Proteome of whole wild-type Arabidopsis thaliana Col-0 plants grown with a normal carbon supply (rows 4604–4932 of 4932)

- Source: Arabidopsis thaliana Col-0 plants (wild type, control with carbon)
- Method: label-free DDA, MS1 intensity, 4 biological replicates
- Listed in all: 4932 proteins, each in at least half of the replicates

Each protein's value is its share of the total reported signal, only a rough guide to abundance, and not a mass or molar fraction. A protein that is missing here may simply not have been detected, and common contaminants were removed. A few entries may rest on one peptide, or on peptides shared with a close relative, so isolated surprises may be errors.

| rank | symbol | protein | amount (ppm) | detected in |
| --- | --- | --- | --- | --- |
| 4604 | AT5G16260.1 | EARLY FLOWERING 9 | 0.58 | 4/4 |
| 4605 | UGT84A4 | UDP-glycosyltransferase 84A4 | 0.58 | 2/4 |
| 4606 | At1g50570 | At1g50570 | 0.58 | 4/4 |
| 4607 | RABC1 | Ras-related protein RABC1 | 0.58 | 4/4 |
| 4608 | RPS29A | Small ribosomal subunit protein uS14z/uS14y/uS14x | 0.58 | 4/4 |
| 4609 | 2ODDC23.2 | Homoarginine-6-hydroxylase 2-ODD-C23.2 | 0.57 | 4/4 |
| 4610 | RPL36AA | Large ribosomal subunit protein eL42z/eL42y | 0.57 | 4/4 |
| 4611 | PTI12 | PTI1-like tyrosine-protein kinase 2 | 0.57 | 4/4 |
| 4612 | GLYI4 | Glyoxylase I 4 | 0.57 | 4/4 |
| 4613 | PRMT16 | Protein arginine N-methyltransferase 1.6 | 0.56 | 3/4 |
| 4614 | PAF2 | Proteasome subunit alpha type-1-B | 0.56 | 2/4 |
| 4615 | At4g28703 | (thale cress) hypothetical protein | 0.56 | 4/4 |
| 4616 | At5g53970 | Probable aminotransferase TAT2 | 0.56 | 4/4 |
| 4617 | At4g11860 | Uncharacterized protein AT4g11860 | 0.56 | 4/4 |
| 4618 | MKK5 | Mitogen-activated protein kinase kinase 5 | 0.55 | 4/4 |
| 4619 | At1g80180 | MAPK kinase substrate protein At1g80180 | 0.55 | 4/4 |
| 4620 | PYL2 | Abscisic acid receptor PYL2 | 0.55 | 3/4 |
| 4621 | WAT1 | Protein WALLS ARE THIN 1 | 0.55 | 4/4 |
| 4622 | GAMMACAL2 | Gamma carbonic anhydrase-like 2, mitochondrial | 0.54 | 4/4 |
| 4623 | At4g26130 | AT4g26130/F20B18_240 | 0.53 | 4/4 |
| 4624 | At5g04520 | 3-oxoacyl-[acyl-carrier-protein] synthase-like protein | 0.53 | 4/4 |
| 4625 | At4g32960 | BRISC and BRCA1-A complex member 1 | 0.53 | 4/4 |
| 4626 | At3g47630 | Phosphatidate cytidylyltransferase, mitochondrial | 0.52 | 4/4 |
| 4627 | IWS1 | Protein IWS1 homolog 1 | 0.52 | 4/4 |
| 4628 | At3g04930 | Probable transcription factor At3g04930 | 0.52 | 4/4 |
| 4629 | LYM3 | LysM domain-containing GPI-anchored protein 3 | 0.52 | 4/4 |
| 4630 | PGL1 | Probable 6-phosphogluconolactonase 1 | 0.52 | 3/4 |
| 4631 | GRV2 | DnaJ homolog subfamily C GRV2 | 0.52 | 4/4 |
| 4632 | At3g17340 | ARM repeat superfamily protein | 0.51 | 4/4 |
| 4633 | At3g24255 | RNA-directed DNA polymerase (Reverse transcriptase)-related family protein | 0.51 | 3/4 |
| 4634 | MLO2 | MLO-like protein 2 | 0.51 | 4/4 |
| 4635 | IAR1 | IAA-alanine resistance protein 1 | 0.5 | 2/4 |
| 4636 | At3g28760 | 3-dehydroquinate synthase | 0.5 | 4/4 |
| 4637 | At3g26380 | Alpha-galactosidase | 0.49 | 4/4 |
| 4638 | AT2G04039.3 |  | 0.48 | 4/4 |
| 4639 | S-ACP-DES1 | Stearoyl-[acyl-carrier-protein] 9-desaturase 1, chloroplastic | 0.48 | 4/4 |
| 4640 | PLT5 | Polyol transporter 5 | 0.48 | 4/4 |
| 4641 | At3g62140 | FAM192A/Fyv6 N-terminal domain-containing protein | 0.48 | 4/4 |
| 4642 | At1g14170 | F7A19.25 protein | 0.48 | 4/4 |
| 4643 | PXG3 | Probable peroxygenase 3 | 0.48 | 4/4 |
| 4644 | AP5M | AP-5 complex subunit mu | 0.47 | 4/4 |
| 4645 | KU70 | ATP-dependent DNA helicase 2 subunit KU70 | 0.47 | 3/4 |
| 4646 | RGLG2 | E3 ubiquitin-protein ligase RGLG2 | 0.46 | 4/4 |
| 4647 | AFPH2 | AFP homolog 2 | 0.45 | 4/4 |
| 4648 | ChlADR2 | NADPH-dependent aldehyde reductase 2, chloroplastic | 0.45 | 4/4 |
| 4649 | IPS1 | Inositol-3-phosphate synthase isozyme 1 | 0.45 | 4/4 |
| 4650 | At1g19530 | RGA Target 1 | 0.45 | 3/4 |
| 4651 | APY1 | Apyrase 1 | 0.45 | 4/4 |
| 4652 | EMB2750 | Pentatricopeptide repeat-containing protein At3g06430, chloroplastic | 0.45 | 4/4 |
| 4653 | GCD1 | Small ribosomal subunit protein mS75 | 0.44 | 4/4 |
| 4654 | At5g09270 | (thale cress) hypothetical protein | 0.44 | 4/4 |
| 4655 | SUVR2 | Probable inactive histone-lysine N-methyltransferase SUVR2 | 0.44 | 4/4 |
| 4656 | At1g70380 | Putative F-box protein At1g70380 | 0.44 | 4/4 |
| 4657 | At2g36480 | Uncharacterized protein At2g36480 | 0.43 | 4/4 |
| 4658 | ATJ2 | Chaperone protein dnaJ 2 | 0.43 | 4/4 |
| 4659 | NUDT27 | Nudix hydrolase 27, chloroplastic | 0.43 | 4/4 |
| 4660 | NUP43 | Nuclear pore complex protein NUP43 | 0.42 | 4/4 |
| 4661 | PER51 | Peroxidase 51 | 0.42 | 4/4 |
| 4662 | At1g27150 | T7N9.21 | 0.42 | 4/4 |
| 4663 | At1g72820 | Solute carrier family 25 member 44 | 0.41 | 4/4 |
| 4664 | FD1 | Ferredoxin-1, chloroplastic | 0.41 | 4/4 |
| 4665 | SH3P2 | SH3 domain-containing protein 2 | 0.41 | 4/4 |
| 4666 | RCI2A | Hydrophobic protein RCI2A | 0.41 | 3/4 |
| 4667 | At2g34300 | Probable methyltransferase PMT25 | 0.41 | 4/4 |
| 4668 | UCNL | Serine/threonine-protein kinase UCNL | 0.41 | 4/4 |
| 4669 | ASHR2 | Histone-lysine N-methyltransferase ASHR2 | 0.41 | 4/4 |
| 4670 | At5g15760 | Small ribosomal subunit protein cS23y | 0.41 | 4/4 |
| 4671 | BRIZ2 | BRAP2 RING ZnF UBP domain-containing protein 2 | 0.41 | 4/4 |
| 4672 | At1g05320 | Uncharacterized protein At1g05320 | 0.4 | 4/4 |
| 4673 | GRXC5 | Glutaredoxin-C5, chloroplastic | 0.4 | 2/4 |
| 4674 | EIN2 | Ethylene-insensitive protein 2 | 0.4 | 4/4 |
| 4675 | At2g37050 | Salt Induced Malectin-like domain-containing Protein1 | 0.4 | 4/4 |
| 4676 | PME47 | Probable pectinesterase/pectinesterase inhibitor 47 | 0.4 | 3/4 |
| 4677 | At2g45640 | Histone deacetylase complex subunit SAP18 | 0.39 | 4/4 |
| 4678 | At4g36210 | Transmembrane/coiled-coil protein (DUF726) | 0.39 | 4/4 |
| 4679 | EML3 | Protein EMSY-LIKE 3 | 0.39 | 4/4 |
| 4680 | At4g00585 | Transmembrane protein | 0.38 | 4/4 |
| 4681 | At4g18460 | D-aminoacyl-tRNA deacylase | 0.38 | 4/4 |
| 4682 | LTPG13 | Non-specific lipid transfer protein GPI-anchored 13 | 0.38 | 4/4 |
| 4683 | At5g18200 | ADP-glucose phosphorylase | 0.38 | 4/4 |
| 4684 | At1g26320 | Zinc-binding dehydrogenase family protein | 0.38 | 3/4 |
| 4685 | At5g58800 | Probable NAD(P)H dehydrogenase (quinone) FQR1-like 3 | 0.37 | 4/4 |
| 4686 | CRTISO | Prolycopene isomerase, chloroplastic | 0.37 | 3/4 |
| 4687 | PME32 | Probable pectinesterase/pectinesterase inhibitor 32 | 0.37 | 4/4 |
| 4688 | ARPC5A | Actin-related protein 2/3 complex subunit 5A | 0.37 | 4/4 |
| 4689 | At5g07030 | Peptidase A1 domain-containing protein | 0.36 | 4/4 |
| 4690 | At1g48110 | evolutionarily conserved C-terminal region 7 | 0.36 | 4/4 |
| 4691 | UGT84A2 | UDP-glycosyltransferase 84A2 | 0.36 | 4/4 |
| 4692 | ABC1K3 | Protein ACTIVITY OF BC1 COMPLEX KINASE 3, chloroplastic | 0.36 | 4/4 |
| 4693 | At3g05730 | Defensin-like protein 205 | 0.36 | 4/4 |
| 4694 | At1g53345 | DHHA1 domain protein | 0.36 | 4/4 |
| 4695 | At1g43860 | At1g43860 | 0.35 | 4/4 |
| 4696 | At3g50370 | Uncharacterized protein | 0.35 | 4/4 |
| 4697 | AHP1 | Histidine-containing phosphotransfer protein 1 | 0.34 | 2/4 |
| 4698 | NAR1 | Protein NAR1 | 0.34 | 4/4 |
| 4699 | At2g29260 | Tropinone reductase homolog At2g29260, chloroplastic | 0.34 | 4/4 |
| 4700 | WDL5 | Protein WVD2-like 5 | 0.34 | 4/4 |
| 4701 | At1g06070 | basic leucine-zipper 69 | 0.34 | 4/4 |
| 4702 | CXE7 | Probable carboxylesterase 7 | 0.34 | 2/4 |
| 4703 | At4g27720.1 | Molybdate-anion transporter | 0.34 | 4/4 |
| 4704 | At3g20120 | cytochrome P450, family 705, subfamily A, polypeptide 21 | 0.34 | 4/4 |
| 4705 | At5g51840 | RAB6-interacting golgin | 0.33 | 4/4 |
| 4706 | At1g08160 | Uncharacterized protein At1g08160 | 0.33 | 4/4 |
| 4707 | MBF1B | Multiprotein-bridging factor 1b | 0.33 | 4/4 |
| 4708 | TMK1 | Receptor protein kinase TMK1 | 0.33 | 4/4 |
| 4709 | At1g77930 | DNA J protein C65 | 0.32 | 4/4 |
| 4710 | 2A6 | 1-aminocyclopropane-1-carboxylate oxidase homolog 5 | 0.32 | 4/4 |
| 4711 | At1g15470 | XPO1-Interacting WD40 protein 1 | 0.32 | 4/4 |
| 4712 | At2g15220 | Plant basic secretory protein (BSP) family protein | 0.32 | 4/4 |
| 4713 | NAS1 | Nicotianamine synthase 1 | 0.32 | 4/4 |
| 4714 | LTP10 | Non-specific lipid-transfer protein 10 | 0.31 | 4/4 |
| 4715 | AT3G56630.1 | cytochrome P450, family 94, subfamily D, polypeptide 2 | 0.31 | 4/4 |
| 4716 | At1g64760 | Glucan endo-1,3-beta-glucosidase 8 | 0.31 | 3/4 |
| 4717 | NAPRT2 | Nicotinate phosphoribosyltransferase 2 | 0.31 | 3/4 |
| 4718 | At5g15910 | NAD(P)-binding Rossmann-fold superfamily protein | 0.31 | 4/4 |
| 4719 | At5g05570 | Tomosyn | 0.31 | 4/4 |
| 4720 | At5g07080 | HXXXD-type acyl-transferase family protein | 0.3 | 4/4 |
| 4721 | SCD2 | Coiled-coil domain-containing protein SCD2 | 0.3 | 4/4 |
| 4722 | PIRL4 | Plant intracellular Ras-group-related LRR protein 4 | 0.3 | 4/4 |
| 4723 | OASA2 | Putative inactive cysteine synthase 2 | 0.3 | 4/4 |
| 4724 | At1g27430 | GYF domain-containing protein | 0.3 | 4/4 |
| 4725 | SR45 | Serine/arginine-rich splicing factor SR45 | 0.29 | 4/4 |
| 4726 | At3g15351 | Uncharacterized protein | 0.29 | 4/4 |
| 4727 | XTH22 | Xyloglucan endotransglucosylase/hydrolase protein 22 | 0.28 | 2/4 |
| 4728 | MAX2 | F-box protein MAX2 | 0.28 | 4/4 |
| 4729 | MAP1D | Methionine aminopeptidase 1D, chloroplastic/mitochondrial | 0.28 | 3/4 |
| 4730 | At2g01220 | Uncharacterized protein At2g01220 | 0.28 | 4/4 |
| 4731 | RABA2D | Ras-related protein RABA2d | 0.28 | 3/4 |
| 4732 | At3g16670 | AT3g16670/MGL6_12 | 0.28 | 3/4 |
| 4733 | PDIL5-4 | Protein disulfide-isomerase 5-4 | 0.28 | 4/4 |
| 4734 | SUC2 | Sucrose transport protein SUC2 | 0.28 | 4/4 |
| 4735 | At2g20050/At2g20040 | Protein phosphatase 2C and cyclic nucleotide-binding/kinase domain-containing protein | 0.28 | 4/4 |
| 4736 | BSK3 | Serine/threonine-protein kinase BSK3 | 0.27 | 4/4 |
| 4737 | ADT1 | Arogenate dehydratase/prephenate dehydratase 1, chloroplastic | 0.27 | 4/4 |
| 4738 | At2g16460 | Uncharacterized protein | 0.27 | 4/4 |
| 4739 | AHL1 | AT-hook motif nuclear-localized protein 1 | 0.27 | 4/4 |
| 4740 | PIN3 | Auxin efflux carrier component 3 | 0.27 | 4/4 |
| 4741 | FLA15 | Fasciclin-like arabinogalactan protein 15 | 0.26 | 4/4 |
| 4742 | At5g27670 | Probable histone H2A.5 | 0.26 | 4/4 |
| 4743 | AT1G19140.2 |  | 0.26 | 4/4 |
| 4744 | RPS9C | Small ribosomal subunit protein uS4y | 0.26 | 2/4 |
| 4745 | ENODL9 | Early nodulin-like protein 9 | 0.26 | 4/4 |
| 4746 | PHD1 | PHD finger-containing protein 1 | 0.25 | 3/4 |
| 4747 | UBQ12 | Polyubiquitin 12 | 0.25 | 4/4 |
| 4748 | At1g17330 | cyclic nucleotidedependent phosphodiesterase 1 | 0.25 | 4/4 |
| 4749 | PHOX4 | Protein PHOX4 | 0.25 | 3/4 |
| 4750 | GFAT1 | Glutamine--fructose-6-phosphate aminotransferase [isomerizing] 1 | 0.25 | 3/4 |
| 4751 | AT5G19290.1 |  | 0.24 | 4/4 |
| 4752 | UGT74E1 | UDP-glycosyltransferase 74E1 | 0.24 | 4/4 |
| 4753 | PATL5 | Patellin-5 | 0.23 | 4/4 |
| 4754 | At1g48090 | Calcium-dependent lipid-binding family protein | 0.23 | 4/4 |
| 4755 | DEK4 | DEK domain-containing chromatin-associated protein 4 | 0.23 | 4/4 |
| 4756 | COG8 | Conserved oligomeric Golgi complex subunit 8 | 0.23 | 4/4 |
| 4757 | RAP74 | Transcription initiation factor IIF subunit alpha | 0.22 | 4/4 |
| 4758 | RNL | tRNA ligase 1 | 0.22 | 4/4 |
| 4759 | LSM7 | Sm-like protein LSM7 | 0.22 | 4/4 |
| 4760 | HSP21.7 | 21.7 kDa class VI heat shock protein | 0.22 | 4/4 |
| 4761 | GAUT6 | Probable galacturonosyltransferase 6 | 0.22 | 4/4 |
| 4762 | CLASP | CLIP-associated protein | 0.21 | 4/4 |
| 4763 | At5g04830 | (thale cress) hypothetical protein | 0.21 | 4/4 |
| 4764 | At4g31740 | Sec1/munc18-like (SM) proteins superfamily | 0.21 | 4/4 |
| 4765 | GH3.5 | Indole-3-acetic acid-amido synthetase GH3.5 | 0.21 | 2/4 |
| 4766 | ECT4 | YTH domain-containing protein ECT4 | 0.21 | 4/4 |
| 4767 | At3g24250 | At3g24250 | 0.21 | 4/4 |
| 4768 | CEP3 | KDEL-tailed cysteine endopeptidase CEP3 | 0.21 | 4/4 |
| 4769 | FKBP20-2 | Peptidyl-prolyl cis-trans isomerase FKBP20-2, chloroplastic | 0.21 | 4/4 |
| 4770 | At3g29580 | MATH domain and coiled-coil domain-containing protein At3g29580 | 0.2 | 3/4 |
| 4771 | At2g41150 | Plant/protein | 0.2 | 4/4 |
| 4772 | PTM | DDT domain-containing protein PTM | 0.2 | 4/4 |
| 4773 | ATL6 | E3 ubiquitin-protein ligase ATL6 | 0.2 | 3/4 |
| 4774 | HTR4 | Histone H3.3 | 0.2 | 4/4 |
| 4775 | At3g46920 | Protein kinase superfamily protein with octicosapeptide/Phox/Bem1p domain | 0.19 | 4/4 |
| 4776 | CRWN1 | Protein CROWDED NUCLEI 1 | 0.19 | 4/4 |
| 4777 | At1g16270 | B4 Raf-like protein kinase | 0.19 | 4/4 |
| 4778 | At5g10740 | Probable protein phosphatase 2C 69 | 0.19 | 4/4 |
| 4779 | NOA1 | NO-associated protein 1, chloroplastic/mitochondrial | 0.19 | 4/4 |
| 4780 | At2g27360 | GDSL esterase/lipase At2g27360 | 0.18 | 4/4 |
| 4781 | At2g39360 | Probable receptor-like protein kinase At2g39360 | 0.18 | 4/4 |
| 4782 | DCL4 | Dicer-like protein 4 | 0.18 | 4/4 |
| 4783 | BZIP18 | bZIP transcription factor 18 | 0.18 | 4/4 |
| 4784 | GBF3 | G-box-binding factor 3 | 0.18 | 3/4 |
| 4785 | SMG7 | Nonsense-mediated mRNA decay factor SMG7 | 0.18 | 4/4 |
| 4786 | At5g15640 | Mitochondrial substrate carrier family protein | 0.17 | 4/4 |
| 4787 | PRORP1 | Proteinaceous RNase P 1, chloroplastic/mitochondrial | 0.17 | 4/4 |
| 4788 | At5g35735 | Cytochrome b561 and DOMON domain-containing protein At5g35735 | 0.17 | 4/4 |
| 4789 | At5g16870 | peptidyl-tRNA hydrolase | 0.17 | 4/4 |
| 4790 | APX6 | Putative L-ascorbate peroxidase 6 | 0.17 | 4/4 |
| 4791 | RST1 | Protein RST1 | 0.17 | 4/4 |
| 4792 | ECT1 | YTH domain-containing protein ECT1 | 0.17 | 4/4 |
| 4793 | AT3G49990.1 |  | 0.17 | 4/4 |
| 4794 | SEC10a | Exocyst complex component SEC10a | 0.17 | 4/4 |
| 4795 | KLCR2 | Protein KINESIN LIGHT CHAIN-RELATED 2 | 0.16 | 4/4 |
| 4796 | NUP93A | Nuclear pore complex protein NUP93A | 0.16 | 4/4 |
| 4797 | At3g57780 | Nucleolar-like protein | 0.15 | 4/4 |
| 4798 | OCP3 | Protein OVEREXPRESSOR OF CATIONIC PEROXIDASE 3 | 0.15 | 4/4 |
| 4799 | CHMP1B | ESCRT-related protein CHMP1B | 0.15 | 3/4 |
| 4800 | SIS8 | Probable serine/threonine-protein kinase SIS8 | 0.14 | 4/4 |
| 4801 | XTH15 | Xyloglucan endotransglucosylase/hydrolase protein 15 | 0.14 | 2/4 |
| 4802 | At5g38490 | B3 domain-containing protein At5g38490 | 0.14 | 4/4 |
| 4803 | At3g51580 | (thale cress) hypothetical protein | 0.14 | 4/4 |
| 4804 | At2g45330 | embryo defective 1067, 2' tRNA phosphotransferase | 0.14 | 4/4 |
| 4805 | TIC21 | Protein TIC 21, chloroplastic | 0.14 | 4/4 |
| 4806 | At3g26250 | Cysteine/Histidine-rich C1 domain family protein | 0.14 | 4/4 |
| 4807 | AT3G52660.2 |  | 0.14 | 4/4 |
| 4808 | ELC | Protein ELC | 0.14 | 4/4 |
| 4809 | WRKY1 | WRKY transcription factor 1 | 0.14 | 4/4 |
| 4810 | AAP1 | Amino acid permease 1 | 0.13 | 2/4 |
| 4811 | atpI | ATP synthase subunit a, chloroplastic | 0.13 | 4/4 |
| 4812 | APY2 | Apyrase 2 | 0.13 | 4/4 |
| 4813 | At2g42310 | Uncharacterized protein | 0.13 | 4/4 |
| 4814 | AGD3 | ADP-ribosylation factor GTPase-activating protein AGD3 | 0.13 | 4/4 |
| 4815 | At5g05360 | At5g05360 | 0.13 | 4/4 |
| 4816 | ACX1.2 | Putative peroxisomal acyl-coenzyme A oxidase 1.2 | 0.12 | 3/4 |
| 4817 | COG7 | Conserved oligomeric Golgi complex subunit 7 | 0.12 | 4/4 |
| 4818 | ATG4B | Cysteine protease ATG4b | 0.12 | 4/4 |
| 4819 | At3g55600 | At3g55600 | 0.12 | 4/4 |
| 4820 | RABA1D | Ras-related protein RABA1d | 0.12 | 4/4 |
| 4821 | AT4G17010.1 |  | 0.12 | 4/4 |
| 4822 | CSLD3 | Cellulose synthase-like protein D3 | 0.11 | 4/4 |
| 4823 | At1g79270 | evolutionarily conserved C-terminal region 8 | 0.11 | 4/4 |
| 4824 | SCD1 | DENN domain and WD repeat-containing protein SCD1 | 0.11 | 4/4 |
| 4825 | At1g05150 | Uncharacterized TPR repeat-containing protein At1g05150 | 0.11 | 4/4 |
| 4826 | UPL3 | E3 ubiquitin-protein ligase UPL3 | 0.11 | 4/4 |
| 4827 | PMD1 | Peroxisomal and mitochondrial division factor 1 | 0.11 | 4/4 |
| 4828 | TAF15B | Transcription initiation factor TFIID subunit 15b | 0.11 | 4/4 |
| 4829 | ARS1 | Protein ABA AND ROS SENSITIVE 1 | 0.11 | 4/4 |
| 4830 | DEK2 | DEK domain-containing chromatin-associated protein 2 | 0.11 | 4/4 |
| 4831 | SYD | Chromatin structure-remodeling complex protein SYD | 0.11 | 4/4 |
| 4832 | At5g38940 | Germin-like protein subfamily 1 member 11 | 0.1 | 2/4 |
| 4833 | PXL1 | Leucine-rich repeat receptor-like protein kinase PXL1 | 0.1 | 2/4 |
| 4834 | MT3 | Metallothionein-like protein 3 | 0.1 | 4/4 |
| 4835 | At4g22230 | Defensin-like protein 96 | 0.1 | 3/4 |
| 4836 | NRPB9B | DNA-directed RNA polymerases II, IV and V subunit 9B | 0.1 | 4/4 |
| 4837 | CLPB4 | Chaperone protein ClpB4, mitochondrial | 0.099 | 4/4 |
| 4838 | At1g72090 | Threonylcarbamoyladenosine tRNA methylthiotransferase | 0.095 | 4/4 |
| 4839 | MO2 | Monooxygenase 2 | 0.095 | 4/4 |
| 4840 | LTP4 | Non-specific lipid-transfer protein 4 | 0.091 | 2/4 |
| 4841 | At4g33140 | AT4g33140/F4I10_70 | 0.09 | 4/4 |
| 4842 | At4g22180 | Putative F-box protein At4g22180 | 0.089 | 4/4 |
| 4843 | VHA-c2 | V-type proton ATPase subunit c2 | 0.086 | 3/4 |
| 4844 | MSSP1 | Monosaccharide-sensing protein 1 | 0.086 | 4/4 |
| 4845 | At4g16790 | Glycoprotein homolog | 0.086 | 4/4 |
| 4846 | UEV1A | Ubiquitin-conjugating enzyme E2 variant 1A | 0.084 | 4/4 |
| 4847 | TAF6B | Transcription initiation factor TFIID subunit 6b | 0.083 | 4/4 |
| 4848 | BIP3 | Heat shock 70 kDa protein BIP3 | 0.083 | 4/4 |
| 4849 | PIRL1 | Plant intracellular Ras-group-related LRR protein 1 | 0.083 | 4/4 |
| 4850 | SRC2 | Protein SRC2 homolog | 0.081 | 4/4 |
| 4851 | At2g17320 | AT2G17320 protein | 0.08 | 4/4 |
| 4852 | BAM9 | Inactive beta-amylase 9 | 0.079 | 3/4 |
| 4853 | AHL29 | AT-hook motif nuclear-localized protein 29 | 0.078 | 4/4 |
| 4854 | JMJ22 | Arginine-specific demethylase JMJ22 | 0.076 | 4/4 |
| 4855 | At3g23540 | Serine aminopeptidase S33 domain-containing protein | 0.075 | 4/4 |
| 4856 | AHL | 3',5'-bisphosphate nucleotidase AHL | 0.074 | 4/4 |
| 4857 | At3g15410 | Leucine-rich repeat (LRR) family protein | 0.072 | 4/4 |
| 4858 | At5g11700 | BEST Arabidopsis thaliana protein match is: glycine-rich protein (TAIR:AT4G32920.3) | 0.072 | 4/4 |
| 4859 | At4g26620 | Sucrase-like protein | 0.071 | 4/4 |
| 4860 | FC2 | Ferrochelatase-2, chloroplastic | 0.069 | 4/4 |
| 4861 | At4g24100 | Protein kinase domain-containing protein | 0.068 | 3/4 |
| 4862 | At5g61450 | P-loop containing nucleoside triphosphate hydrolases superfamily protein | 0.068 | 4/4 |
| 4863 | At5g12120 | (thale cress) hypothetical protein | 0.068 | 4/4 |
| 4864 | At5g52370 | 28S ribosomal S34 protein | 0.068 | 4/4 |
| 4865 | At3g10130 | Heme-binding-like protein At3g10130, chloroplastic | 0.067 | 4/4 |
| 4866 | At4g11160 | Translation initiation factor IF-2, mitochondrial | 0.066 | 3/4 |
| 4867 | At2g15240 | At2g15240/F15A23.2 | 0.065 | 4/4 |
| 4868 | RRA3 | Arabinosyltransferase RRA3 | 0.065 | 4/4 |
| 4869 | SAP7 | Zinc finger A20 and AN1 domain-containing stress-associated protein 7 | 0.064 | 4/4 |
| 4870 | PCMP-H35 | Putative pentatricopeptide repeat-containing protein At5g09950 | 0.063 | 3/4 |
| 4871 | FCLY | Farnesylcysteine lyase | 0.062 | 4/4 |
| 4872 | RPS16-2 | Small ribosomal subunit protein bS16m/bS16c | 0.061 | 4/4 |
| 4873 | HSP23.5 | 23.5 kDa heat shock protein, mitochondrial | 0.061 | 4/4 |
| 4874 | MBD11 | Methyl-CpG-binding domain-containing protein 11 | 0.059 | 4/4 |
| 4875 | GRF12 | 14-3-3-like protein GF14 iota | 0.058 | 2/4 |
| 4876 | PAPS4 | Nuclear poly(A) polymerase 4 | 0.058 | 4/4 |
| 4877 | TOZ | Protein TORMOZ EMBRYO DEFECTIVE | 0.058 | 4/4 |
| 4878 | SYP122 | Syntaxin-122 | 0.055 | 4/4 |
| 4879 | At2g40070 | Basic Proline-rich Protein 1 | 0.054 | 4/4 |
| 4880 | At5g15030 | Paired amphipathic helix (PAH2) superfamily protein | 0.054 | 4/4 |
| 4881 | At4g14342 | Uncharacterized protein At4g14342 | 0.054 | 3/4 |
| 4882 | TIC | Protein TIME FOR COFFEE | 0.053 | 4/4 |
| 4883 | MSI1 | Histone-binding protein MSI1 | 0.052 | 2/4 |
| 4884 | AT5G05520.1 |  | 0.052 | 4/4 |
| 4885 | DF1 | Trihelix transcription factor DF1 | 0.051 | 4/4 |
| 4886 | At3g17160 | At3g17160 | 0.051 | 4/4 |
| 4887 | LWD1 | WD repeat-containing protein LWD1 | 0.05 | 4/4 |
| 4888 | SEC16B | Protein transport protein SEC16B homolog | 0.049 | 4/4 |
| 4889 | At4g00750 | Probable methyltransferase PMT15 | 0.049 | 4/4 |
| 4890 | ALB3 | Inner membrane protein ALBINO3, chloroplastic | 0.048 | 4/4 |
| 4891 | CASP3 | Casparian strip membrane protein 3 | 0.047 | 4/4 |
| 4892 | At5g52890 | AT hook motif-containing protein | 0.045 | 3/4 |
| 4893 | At4g01860 | At4g01860 | 0.044 | 2/4 |
| 4894 | MCU2 | Calcium uniporter protein 2, mitochondrial | 0.043 | 4/4 |
| 4895 | AT1G09810.1 | evolutionarily conserved C-terminal region 11 | 0.041 | 4/4 |
| 4896 | CALS1 | Callose synthase 1 | 0.041 | 4/4 |
| 4897 | DVR | Divinyl chlorophyllide a 8-vinyl-reductase, chloroplastic | 0.041 | 4/4 |
| 4898 | At1g10140 | At1g10140 | 0.04 | 2/4 |
| 4899 | EMB1270 | Pentatricopeptide repeat-containing protein At3g18110, chloroplastic | 0.039 | 3/4 |
| 4900 | At1g58110 | Basic-leucine zipper (BZIP) transcription factor family protein | 0.038 | 4/4 |
| 4901 | At5g52882 | AT5G52882 protein | 0.038 | 4/4 |
| 4902 | AT5G08450.2 | Histone Deacetylation Complex 1, RXT3-like | 0.037 | 4/4 |
| 4903 | MOS1 | Protein MODIFIER OF SNC1 1 | 0.036 | 4/4 |
| 4904 | At3g51050 | NEW ENHANCER of ROOT DWARFISM1 | 0.034 | 3/4 |
| 4905 | At1g80030 | DNA J protein A7 | 0.034 | 4/4 |
| 4906 | BASS2 | Sodium/pyruvate cotransporter BASS2, chloroplastic | 0.033 | 2/4 |
| 4907 | At5g13200 | GEM-like protein 5 | 0.032 | 4/4 |
| 4908 | At3g45740 | Hydrolase family protein / HAD-superfamily protein | 0.03 | 2/4 |
| 4909 | PAT09 | Probable protein S-acyltransferase 9 | 0.029 | 3/4 |
| 4910 | RBM25 | RNA-binding motif protein 25 | 0.029 | 4/4 |
| 4911 | HHT1 | Omega-hydroxypalmitate O-feruloyl transferase | 0.027 | 4/4 |
| 4912 | At4g01290 | Conserved Binding of eIF4E 1 | 0.027 | 4/4 |
| 4913 | At5g49945 | Uncharacterized protein At5g49945 | 0.026 | 2/4 |
| 4914 | At1g11330 | G-type lectin S-receptor-like serine/threonine-protein kinase At1g11330 | 0.024 | 4/4 |
| 4915 | VAL1 | B3 domain-containing transcription repressor VAL1 | 0.024 | 4/4 |
| 4916 | BAG1 | BAG family molecular chaperone regulator 1 | 0.023 | 3/4 |
| 4917 | At3g58640 | non-specific serine/threonine protein kinase | 0.023 | 4/4 |
| 4918 | PDP3 | PWWP domain-containing protein 3 | 0.023 | 3/4 |
| 4919 | At1g01770 | Propionyl-CoA carboxylase | 0.022 | 4/4 |
| 4920 | CPL2 | RNA polymerase II C-terminal domain phosphatase-like 2 | 0.021 | 4/4 |
| 4921 | At1g04140 | Transducin family protein / WD-40 repeat family protein | 0.019 | 4/4 |
| 4922 | At1g05070 | At1g05070/T7A14_6 | 0.018 | 4/4 |
| 4923 | At1g75560 | CCHC-type domain-containing protein | 0.016 | 4/4 |
| 4924 | OFUT15 | O-fucosyltransferase 15 | 0.015 | 4/4 |
| 4925 | At3g54350 | embryo defective 1967 | 0.015 | 4/4 |
| 4926 | WDL4 | Protein WVD2-like 4 | 0.011 | 2/4 |
| 4927 | At2g22795 | Uncharacterized protein | 0.01 | 4/4 |
| 4928 | At3g62240 | Putative zinc-finger protein | 0.0092 | 4/4 |
| 4929 | At3g51470 | Probable protein phosphatase 2C 47 | 0.0088 | 4/4 |
| 4930 | RH9 | DEAD-box ATP-dependent RNA helicase 9, mitochondrial | 0.0083 | 2/4 |
| 4931 | ALB4 | ALBINO3-like protein 1, chloroplastic | 0.0053 | 3/4 |
| 4932 | GULLO3 | L-gulonolactone oxidase 3 | 0.0027 | 2/4 |